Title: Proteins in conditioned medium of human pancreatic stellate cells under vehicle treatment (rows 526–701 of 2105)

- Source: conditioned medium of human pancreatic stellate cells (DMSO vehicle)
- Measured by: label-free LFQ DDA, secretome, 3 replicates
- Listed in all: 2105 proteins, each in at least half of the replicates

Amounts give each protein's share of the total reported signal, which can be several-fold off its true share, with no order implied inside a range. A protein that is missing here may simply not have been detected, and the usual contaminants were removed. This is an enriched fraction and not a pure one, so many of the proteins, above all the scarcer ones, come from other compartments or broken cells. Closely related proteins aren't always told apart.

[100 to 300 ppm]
ADAM9 [Q13443]: annotated in: cell membrane and secreted; AGRN [A0A494C0G5]; AHSA1 [O95433]: annotated in: cytoplasm and cytosol; AIMP1 [Q12904]: annotated in: nucleus and cytoplasm; AK1 [P00568]: annotated in: cytoplasm; ALDH9A1 [P49189]: annotated in: cytoplasm and cytosol; AP2A2 [O94973]: annotated in: cell membrane and membrane; APEX1 [P27695]: annotated in: nucleus and nucleolus; ARHGAP1 [Q07960]: annotated in: cytoplasm; ARPC5 [O15511]: annotated in: cytoplasm and cytoskeleton; ATP6V1A [P38606]: annotated in: cytoplasm and cytosol; BGN [P21810]: annotated in: secreted and extracellular space; CAMK2D [Q13557]: annotated in: cell membrane and sarcolemma.
CAPRIN1 [Q14444]: annotated in: cytoplasm and cytoplasmic ribonucleoprotein granule; CAPZA2 [P47755]; CARS1 [P49589]: annotated in: cytoplasm; CAV1 [Q03135]: annotated in: Golgi and cell membrane; CBS [P35520]: annotated in: cytoplasm and nucleus; CKB [P12277]: annotated in: cytoplasm and cytosol; CLTA [P09496]: annotated in: cytoplasmic vesicle membrane and membrane; CMPK1 [P30085]: annotated in: nucleus and cytoplasm; CNBP [P62633]: annotated in: nucleus and cytoplasm; CNDP2 [Q96KP4]: annotated in: cytoplasm; CNPY2 [Q9Y2B0]: annotated in: endoplasmic reticulum; COPE [O14579]: annotated in: cytoplasm and Golgi; COPS4 [Q9BT78]: annotated in: cytoplasm and nucleus.
CRISPLD2 [Q9H0B8]: annotated in: secreted; CRTAP [O75718]: annotated in: secreted and extracellular space; CSE1L [P55060]: annotated in: cytoplasm and nucleus; CUL4B [Q13620]: annotated in: cytoplasm and nucleus; CYCS [P99999]: annotated in: mitochondrion; CYFIP1 [Q7L576]: annotated in: cytoplasm and perinuclear region; DAP [P51397]; DBNL [Q9UJU6]: annotated in: cytoplasm and cytoskeleton; DCBLD2 [Q96PD2]: annotated in: membrane; DDX1 [Q92499]: annotated in: nucleus and cytoplasm; DHX9 [Q08211]: annotated in: nucleus and nucleoplasm; DKK1 [O94907]: annotated in: secreted; DNAJB4 [Q9UDY4]: annotated in: cytoplasm and cell membrane.
DPP3 [Q9NY33]: annotated in: cytoplasm and cytosol; DYNC1I2 [Q13409]: annotated in: cytoplasm and cytoskeleton; DYNLL1 [P63167]: annotated in: cytoplasm and cytoskeleton; ECM1 [Q16610]: annotated in: secreted and extracellular space; EFEMP2 [O95967]: annotated in: secreted and extracellular space; EHD1 [Q9H4M9]: annotated in: recycling endosome membrane and early endosome membrane; EIF2S1 [P05198]: annotated in: cytoplasm and stress granule; EIF3D [O15371]: annotated in: cytoplasm; EIF3E [P60228]: annotated in: cytoplasm and nucleus; EIF3F [O00303]: annotated in: cytoplasm; EIF5B [O60841]: annotated in: cytoplasm; EIF6 [P56537]: annotated in: cytoplasm and nucleus; ELOB [Q15370]: annotated in: nucleus.
ELOC [Q15369]: annotated in: nucleus; EPB41L2 [O43491]: annotated in: cytoplasm and cytoskeleton; ERP29 [P30040]: annotated in: endoplasmic reticulum and melanosome; ETF1 [P62495]: annotated in: cytoplasm; FABP5 [Q01469]: annotated in: cytoplasm and nucleus; FAH [P16930]; FAM3C [Q92520]: annotated in: secreted and cytoplasmic vesicle; FERMT2 [Q96AC1]: annotated in: cytoplasm and cell cortex; FKBP4 [Q02790]: annotated in: cytoplasm and cytosol; FKBP9 [O95302]: annotated in: endoplasmic reticulum; FTL [P02792]: annotated in: cytoplasmic vesicle and autophagosome; G3BP1 [Q13283]: annotated in: cytoplasm and cytosol; GART [P22102].
GGH [Q92820]: annotated in: secreted and extracellular space; GLO1 [Q04760]; GLOD4 [F6TLX2]; GMFB [P60983]; GNG12 [Q9UBI6]: annotated in: cell membrane; GRN [P28799]: annotated in: secreted and lysosome; GSPT1 [P15170]; GSR [P00390]: annotated in: mitochondrion and cytoplasm; H1-2/H1-4/H1-3 [P16403]: annotated in: nucleus and chromosome; H4C1 [P62805]: annotated in: nucleus and chromosome; HDGF [P51858]: annotated in: nucleus and cytoplasm; HEXB [P07686]: annotated in: lysosome and cytoplasmic vesicle; HMGA1 [P17096]: annotated in: nucleus and chromosome.
HMGN2 [P05204]: annotated in: nucleus and cytoplasm; HNRNPD [Q14103]: annotated in: nucleus and cytoplasm; HSPD1 [P10809]: annotated in: mitochondrion; HYOU1 [Q9Y4L1]: annotated in: endoplasmic reticulum; ILF2 [Q12905]: annotated in: nucleus and nucleolus; INHBA [P08476]: annotated in: secreted; IPO7 [O95373]: annotated in: cytoplasm and nucleus; JPT1 [Q9UK76]: annotated in: nucleus and cytoplasm; KLC1 [Q07866]: annotated in: cell projection and growth cone; LAMB2 [P55268]: annotated in: secreted and extracellular space; LAMP1 [P11279]: annotated in: lysosome and endosome membrane; LARS1 [Q9P2J5]: annotated in: cytoplasm; LRP1 [Q07954]: annotated in: cell membrane and membrane.
LRRC59 [Q96AG4]: annotated in: microsome membrane and endoplasmic reticulum; MACF1 [H3BPE1]; MAN1A1 [P33908]: annotated in: Golgi; MANF [P55145]: annotated in: secreted and endoplasmic reticulum; MAPK1 [P28482]: annotated in: cytoplasm and cytoskeleton; MAPRE1 [Q15691]: annotated in: cytoplasm and cytoskeleton; MAT2A [P31153]; MTAP [Q13126]: annotated in: cytoplasm and nucleus; MTPN [P58546]: annotated in: cytoplasm and nucleus; NACA [Q13765]: annotated in: cytoplasm and nucleus; NAGK [Q9UJ70]; NIT2 [Q9NQR4]: annotated in: cytoplasm; NRDC [O43847]: annotated in: mitochondrion and cell projection.
NUCB2 [P80303]: annotated in: Golgi and membrane; NUDC [Q9Y266]: annotated in: cytoplasm and cytoskeleton; NUTF2 [P61970]: annotated in: cytoplasm and cytosol; OLA1 [Q9NTK5]: annotated in: cytoplasm and nucleus; OTUB1 [Q96FW1]: annotated in: cytoplasm; P4HA2 [O15460]: annotated in: endoplasmic reticulum; PAFAH1B1 [P43034]: annotated in: cytoplasm and cytoskeleton; PCMT1 [P22061]: annotated in: cytoplasm and cytosol; PDCD5 [O14737]; PEPD [P12955]; PFKP [Q01813]: annotated in: cytoplasm; PGLS [O95336]: annotated in: cytoplasm; PPP1R7 [Q15435]: annotated in: nucleus.
PPP2CB [P62714]: annotated in: cytoplasm and nucleus; PRDX5 [P30044]: annotated in: mitochondrion and cytoplasm; PRKDC [P78527]: annotated in: nucleus and nucleolus; PRMT1 [Q99873]: annotated in: nucleus and nucleoplasm; PRNP [P04156]: annotated in: cell membrane and Golgi; PSMB3 [P49720]: annotated in: cytoplasm and nucleus; PSMC1 [P62191]: annotated in: cytoplasm and nucleus; PSMC4 [P43686]: annotated in: cytoplasm and nucleus; PSMC5 [P62195]: annotated in: cytoplasm and nucleus; PSMD12 [O00232]; PSMD3 [O43242]; PSMD6 [Q15008]; PSMD7 [P51665].
PSME1 [Q06323]; PTBP1 [P26599]: annotated in: nucleus; PTGES3 [Q15185]: annotated in: cytoplasm; PYGL [P06737]: annotated in: cytoplasm and cytosol; QARS1 [P47897]: annotated in: cytoplasm and cytosol; QPRT [Q15274]; RAB11B/RAB11A [Q15907]: annotated in: recycling endosome membrane and cytoplasmic vesicle; RAB6A/RAB6B [P20340]: annotated in: Golgi and cytoplasmic vesicle; RANBP1 [P43487]; RAP1B/RAP1BL [P61224]: annotated in: cell membrane and cytoplasm; RNPEP [Q9H4A4]: annotated in: secreted; RPL11 [P62913]: annotated in: nucleus and nucleolus; RPL13A [P40429]: annotated in: cytoplasm.
RPL15 [P61313]: annotated in: cytoplasm; RPL18A [Q02543]: annotated in: cytoplasm; RPL23 [P62829]: annotated in: cytoplasm; RPL24 [P83731]: annotated in: cytoplasm; RPL9 [P32969]: annotated in: cytoplasm; RPS21 [P63220]: annotated in: cytoplasm and cytosol; RPS24 [P62847]: annotated in: cytoplasm and nucleus; RPS27 [P42677]: annotated in: cytoplasm and nucleus; RTCB [Q9Y3I0]: annotated in: nucleus and cytoplasm; SARS1 [P49591]: annotated in: cytoplasm and nucleus; SCRN1 [Q12765]: annotated in: cytoplasm; SH3BGRL [O75368]: annotated in: cytoplasm and cytosol; SNX3 [O60493]: annotated in: early endosome and cytoplasmic vesicle.
SRPX2 [O60687]: annotated in: secreted and cytoplasm; STC1 [P52823]: annotated in: secreted; SUMO4 [Q6EEV6]; TBCB [Q99426]: annotated in: cytoplasm and cytoskeleton; TP53I3 [Q53FA7]; TPP2 [P29144]: annotated in: cytoplasm and nucleus; TSN [Q15631]: annotated in: cytoplasm and nucleus; TXNL1 [O43396]: annotated in: cytoplasm and nucleus; UBE2V1 [Q13404]: annotated in: nucleus; UBR4 [Q5T4S7]: annotated in: cytoplasm and cytoskeleton; UCHL3 [P15374]: annotated in: cytoplasm; USP5 [P45974]: annotated in: cytoplasm and stress granule; VARS1 [P26640].
WDR26 [Q9H7D7]: annotated in: cytoplasm and nucleus; WNT5A [P41221]: annotated in: secreted and extracellular space; XPO1 [O14980]: annotated in: cytoplasm and nucleus; XRCC5 [P13010]: annotated in: nucleus and nucleolus; XRCC6 [P12956]: annotated in: nucleus and chromosome; YARS1 [P54577]: annotated in: cytoplasm and nucleus; YBX1 [P67809]: annotated in: cytoplasm and nucleus.